## NRG1, Pro-neuregulin-1, membrane-bound isoform, Homo sapiens

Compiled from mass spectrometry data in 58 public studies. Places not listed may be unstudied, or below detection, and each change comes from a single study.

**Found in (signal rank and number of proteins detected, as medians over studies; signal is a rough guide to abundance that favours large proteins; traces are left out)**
metastatic pancreatic ductal adenocarcinoma tumor	no. 1700 of 7000 (1 study)
1BR3-hTERT cells	no. 1800 of 7400 (1 study)
SK-MEL-28 cells	no. 3100 of 11000 (1 study)
RCC4 cells	no. 3000 of 6300 (1 study)
ACHN cells	no. 2400 of 3400 (1 study)
GAMG cells	no. 3800 of 7400 (1 study)
dermal fibroblasts	no. 3800 of 5900 (1 study)
HaCaT cells (Homo sapiens with Human alphaherpesvirus 1)	no. 3900 of 5800 (1 study)
HaCaT cells	no. 4400 of 7100 (2 studies, 3500 to 5200)
A549 cells (Homo sapiens with Influenza A virus)	no. 4900 of 8600 (1 study)
fibroblasts	no. 4400 of 6800 (1 study)
fibroblasts (Homo sapiens with Human betaherpesvirus 5)	no. 4500 of 6900 (1 study)
BT-549 cells	no. 4800 of 7500 (1 study)
iPSC-derived astrocytes (Homo sapiens with JC polyomavirus)	no. 4800 of 7600 (1 study)
OVCAR-8 cells	no. 4500 of 6600 (1 study)
LPS141 cells	no. 4500 of 6600 (1 study)
HT-1080 cells	no. 5100 of 8500 (2 studies, 4600 to 5600)
HMC3 cells	no. 5400 of 8200 (1 study)

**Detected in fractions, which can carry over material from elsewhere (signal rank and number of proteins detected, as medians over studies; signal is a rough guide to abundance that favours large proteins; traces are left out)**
HF-TERT fibroblasts, cell surface (Homo sapiens with human cytomegalovirus)	no. 170 of 1700 (1 study)
HaCaT cells, cell surface	no. 140 of 1100 (1 study)
keratinocytes, culture medium	no. 220 of 1600 (1 study)
HFFF-TERT fibroblasts, cell surface	no. 270 of 1900 (2 studies, 250 to 290)
A549 cells, culture medium	no. 420 of 2900 (2 studies, 170 to 660)
MDA-MB-231 cells, culture medium	no. 830 of 3000 (1 study)
A549 cells, early endosomes (Homo sapiens with Influenza A virus)	no. 2200 of 7400 (1 study)

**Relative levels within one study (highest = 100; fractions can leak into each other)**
esophagus cancer cell lines 100, upper aerodigestive tract cancer cell lines 46, autonomic ganglia cancer cell lines 31, central nervous system cancer cell lines 22, down to large intestine cancer cell lines 7
BT-549 cells 100, HCC1937 cells 26, HCC1187 cells 11, HCC70 cells 9, down to MCF7 cells 4
BT-549 cells 100, MDA-MB-231 cells 16, HCC1937 cells 16, HCC2157 cells 14, down to MDA-MB-468 cells 11

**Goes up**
embryoid body differentiation vs undifferentiated stem cells [embryoid bodies differentiated from human H9 embryonic stem cells vs human H9 embryonic stem cells]: 1.5× (n=3)
anti-ADAM17 antibody D1(A12) vs untreated, in cells infected with HCMV lacking UL148 and UL148D [cell surface of human HF-TERT fibroblasts infected with HCMV for 72 h]: 5.2× (n=2)
NCGC-6782 (1 µM, 24 h) vs DMSO [human HT-1080 cells]: 4.3× (n=4)
10 mM FAC vs untreated [human Huh7 hepatoma cells]: 1.6× (n=4)
10 mM FAC with copper vs untreated [human Huh7 hepatoma cells]: 1.5× (n=4)
Inflachromene (5 days) vs untreated [proliferative early-passage human IMR90 lung fibroblasts]: quantified only in Inflachromene (n=3)
DMAG-17 (3 days) vs untreated [proliferative early-passage human IMR90 lung fibroblasts]: 7.1× (n=3)
replicative senescence vs proliferative [human IMR90 lung fibroblasts]: 1.8× (n=4)
replicative senescence vs proliferative, both treated with 8 uM Bortezomib for 4 h [human IMR90 lung fibroblasts]: 2.6× (n=4)
8 uM Bortezomib (4 h) vs untreated, senescent cells [human IMR90 lung fibroblasts]: 1.5× (n=4)
Ngn2-induced neurons (18 days) vs hiPSCs [human hiPSC-derived Ngn2-induced neurons vs human hiPSCs]: 3.5× (n=2)
day 3 of neuronal differentiation vs undifferentiated iPSCs [human KOLF2.1J iPSCs differentiated into neurons in culture]: 2.2× (n=5)
day 7 of neuronal differentiation vs undifferentiated iPSCs [human KOLF2.1J iPSCs differentiated into neurons in culture]: 14× (n=5)
day 10 of neuronal differentiation vs undifferentiated iPSCs [human KOLF2.1J iPSCs differentiated into neurons in culture]: 18× (n=5)
day 14 of neuronal differentiation vs undifferentiated iPSCs [human KOLF2.1J iPSCs differentiated into neurons in culture]: 21× (n=5); this study has 2 more such comparisons
day 7 of differentiation vs day 0 iPSCs [human Ff-I01 iPSCs differentiated into hepatocyte-like cells in 2D culture]: 3.2× (n=3)
day 9 of differentiation vs day 0 iPSCs [human Ff-I01 iPSCs differentiated into hepatocyte-like cells in 2D culture]: 2.8× (n=3)
day 11 of differentiation vs day 0 iPSCs [human Ff-I01 iPSCs differentiated into hepatocyte-like cells in 2D culture]: 3.8× (n=3)
day 13 of differentiation vs day 0 iPSCs [human Ff-I01 iPSCs differentiated into hepatocyte-like cells in 2D culture]: 3.7× (n=3)
TGF-β1 (72 h) vs untreated [culture medium of human kidney PDGFRβ+ mesenchymal cells]: 1.4× (n=3)
squamous cell carcinoma vs adenocarcinoma [early-stage non-small cell lung cancer tumours]: 2.4× (n=32)
WEHI-092 (10 µM, 24 h) vs DMSO [human MDA-MB-231 breast cancer cells]: 1.6× (n=5)
WEHI-092 (24 h) vs DMSO [human MDA-MB-231 breast cancer cells]: 1.6× (n=5)
radioresistant vs parental (radiosensitive) [human MDA-MB-231 triple-negative breast cancer cells]: 5.1× (n=3)
TGFb1 (20 ng/ml, 5 h) vs untreated, both with control siRNA [conditioned medium of immortalized Duchenne muscular dystrophy human myotubes]: 6× (n=3)
TGFb1 (20 ng/ml, 5 h) vs untreated, both with SETDB1 knockdown [conditioned medium of immortalized Duchenne muscular dystrophy human myotubes]: 4.2× (n=3)
temozolomide for 21 days vs untreated [human U251 glioblastoma cells under continuous temozolomide treatment]: 2.1× (n=5)
TBXT-inhibiting DARPin D4 vs control DARPin E3_5, both with non-targeting sgRNA [human UM-Chor1 chordoma cells expressing Cas9]: quantified only in TBXT inhibition (n=3)

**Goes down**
6 Gy irradiation (48 h) vs untreated, in PBRM1 knockout cells [human 1BR3-hTERT immortalized fibroblasts]: 1.5× (n=2)
STBD1 siRNA knockdown vs control siRNA [human clear cell renal cell carcinoma (ccRCC) cell line cells]: 2.1× (n=3)
5 µM FRB56 vs untreated [patient-derived GNS166 glioma stem cells cultured as adherent neural stem cell cultures]: 1.6× (n=4)
vaccinia virus infection (18 h) vs mock [human HFFF-TERT fibroblasts, cell-surface glycoprotein enrichment]: 1.9× (n=2)
HCMV lacking UL148 vs wild-type HCMV [cell surface of human HF-TERT fibroblasts infected with HCMV for 72 h]: 2.2× (n=2)
HCMV lacking UL148D vs wild-type HCMV [cell surface of human HF-TERT fibroblasts infected with HCMV for 72 h]: 3.1× (n=2)
HCMV lacking UL148 and UL148D vs wild-type HCMV [cell surface of human HF-TERT fibroblasts infected with HCMV for 72 h]: 7× (n=2)
LYN knockout vs wild type [secreted proteins in serum-free conditioned medium of human HS-5 bone marrow stromal cells]: quantified only in LYN WT (n=3)
iPSC 201B7 vs parental dermal fibroblasts [human induced pluripotent stem cells 201B7 vs human dermal fibroblasts HDF1388 in culture]: quantified only in Fibroblasts (n=3)
JC polyomavirus infection (day 21) vs mock infection [small extracellular vesicles from the supernatant of human iPSC-derived astrocytes]: 2.4× (n=4)
JC polyomavirus infection (day 28) vs mock infection [small extracellular vesicles from the supernatant of human iPSC-derived astrocytes]: 2.4× (n=4)
erdafitinib-resistant vs parental [human JMSU1 bladder cancer cells]: 3.4× (n=3)
TGF-β1 vs untreated [human LX-2 hepatic stellate cell line lysates]: quantified only in Control (n=6)
palbociclib (7 days) vs DMSO [serum-free culture medium of human MDA-MB-231 breast cancer cells]: 2× (n=3)
differentiation for 10 days vs undifferentiated, wild type [human SH-SY5Y neuroblastoma cells]: 1.6× (n=3)
MVA infection (4 h) vs mock-infected (4 h) [PMA-differentiated human THP-1 macrophages]: 2.9× (n=2)
MVA infection (12 h) vs mock-infected (12 h) [PMA-differentiated human THP-1 macrophages]: 5.4× (n=2)
MVA infection with cytosine arabinoside (12 h) vs mock-infected (12 h) [PMA-differentiated human THP-1 macrophages]: 4.6× (n=2)

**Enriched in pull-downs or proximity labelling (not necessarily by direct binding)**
TurboID-HMGB2 pull-down vs nuclear-localized TurboID control [streptavidin pull-downs of biotinylated proteins from human A375 melanoma cells expressing TurboID-HMGB2 vs streptavidin pull-downs of biotinylated proteins from human A375 melanoma cells expressing nuclear-localized TurboID]: 2.5× (n=3)
CD9-TurboID vs cytosolic TurboID, 30 min biotin [streptavidin pull-downs of biotinylated proteins from CD9-knockout human A549 lung epithelial cells]: quantified only in CD9 uninfected 30 min (n=3)
CD9-TurboID vs cytosolic TurboID, 60 min biotin [streptavidin pull-downs of biotinylated proteins from CD9-knockout human A549 lung epithelial cells]: quantified only in CD9 uninfected 60 min (n=3)
CD9-TurboID vs cytosolic TurboID, 240 min biotin [streptavidin pull-downs of biotinylated proteins from CD9-knockout human A549 lung epithelial cells]: quantified only in CD9 uninfected 240 min (n=3)
anti-PD-L1 proximity biotinylation pull-down vs IgG1 isotype control [streptavidin pull-downs of surface proximity-biotinylated proteins from human BLM melanoma cells]: 3.4× (n=3)
biotinylated glycoproteins vs non-biotinylated background, TECPR2 mutant cells [cell surface of human 293T cells]: quantified only in MUT surface (n=4)

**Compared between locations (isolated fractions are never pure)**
late vs early endosomes, infected without amphotericin B [Homo sapiens A549 cells]: 1.6× lower (n=3)

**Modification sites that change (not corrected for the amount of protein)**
S228 phosphorylation (F6RJN6): 1 day vs 0 min of differentiation [human pluripotent stem cells differentiating into cerebral organoids]: 2.5× higher (n=4)
S228 phosphorylation (F6RJN6): 4 days vs 0 min of differentiation [human pluripotent stem cells differentiating into cerebral organoids]: 3.5× higher (n=4)
S228 phosphorylation (F6RJN6): 8 days vs 0 min of differentiation [human pluripotent stem cells differentiating into cerebral organoids]: 2.8× higher (n=4)
S229 phosphorylation (F6RJN6): 1 day vs 0 min of differentiation [human pluripotent stem cells differentiating into cerebral organoids]: 2.7× higher (n=4)
S229 phosphorylation (F6RJN6): 4 days vs 0 min of differentiation [human pluripotent stem cells differentiating into cerebral organoids]: 4.3× higher (n=4)
S229 phosphorylation (F6RJN6): 8 days vs 0 min of differentiation [human pluripotent stem cells differentiating into cerebral organoids]: 3.3× higher (n=4)
S383 phosphorylation (Q02297): brigatinib (2.5 µM, 24 h) vs untreated [human OVCAR-8 ovarian cancer cells]: 2.2× higher (n=3)
S402 phosphorylation (E7EX30): DYRK1A(WT)-SFB overexpression vs parental [human RPE-1 retinal pigment epithelial cells]: 1.8× higher (n=4)
S402 phosphorylation (E7EX30): kinase-dead DYRK1A(K188R)-SFB vs wild-type DYRK1A-SFB overexpression [human RPE-1 retinal pigment epithelial cells]: 2.4× lower (n=4)
S403 phosphorylation (Q02297): 10% serum (10 min) vs untreated [human cardiac myocytes (HCM) in culture]: 2.9× lower (n=4)
S403 phosphorylation (Q02297): 10% serum (10 min) vs untreated [human ML-1 cells]: 2× lower (n=4)
S418 phosphorylation (Q02297): 10% serum (10 min) vs untreated [human cardiac myocytes (HCM) in culture]: 26× lower (n=4)
S418 phosphorylation (Q02297): 10% serum (10 min) vs untreated [human HaCaT cells]: 63× lower (n=4)
S421 phosphorylation (Q02297): 2 µM rosiglitazone vs solvent control [differentiated human SGBS adipocytes at day 12]: quantified only in solvent (n=4)
S421 phosphorylation (Q02297): differentiated adipocytes (solvent) vs preadipocytes [differentiated human SGBS adipocytes at day 12 vs human SGBS preadipocytes]: quantified only in solvent (n=4)
S435 phosphorylation (Q02297): 10% serum (10 min) vs untreated [human cardiac myocytes (HCM) in culture]: 4× lower (n=4)
S435 phosphorylation (Q02297): 10% serum (10 min) vs untreated [human HaCaT cells]: 11× lower (n=4)
S435 phosphorylation (Q02297): monkeypox virus infection (12 h) vs mock [human foreskin fibroblast HFF-1 cells]: 5× higher (n=5)
S435 phosphorylation (Q02297): 10% serum (10 min) vs untreated [human ML-1 cells]: 6.7× lower (n=4)
S444 phosphorylation (Q02297): 10% serum (10 min) vs untreated [human HaCaT cells]: 10× higher (n=4)
S444 phosphorylation (Q02297): monkeypox virus infection (12 h) vs mock [human foreskin fibroblast HFF-1 cells]: 5× higher (n=5)
S444 phosphorylation (Q02297): 10% serum (10 min) vs untreated [human ML-1 cells]: 11× higher (n=4)
S511 phosphorylation (Q02297): 10% serum (10 min) vs untreated [human cardiac myocytes (HCM) in culture]: 2.3× higher (n=4)
S515 phosphorylation (Q02297): 10% serum (10 min) vs untreated [human cardiac myocytes (HCM) in culture]: 2.2× higher (n=4)
S619 phosphorylation (Q02297): 10% serum (10 min) vs untreated [human HaCaT cells]: 6.9× lower (n=4)
T482 phosphorylation (Q02297): 10% serum (10 min) vs untreated [human cardiac myocytes (HCM) in culture]: 3.3× lower (n=4)
T482 phosphorylation (Q02297): 10% serum (10 min) vs untreated [human HaCaT cells]: 6× lower (n=4)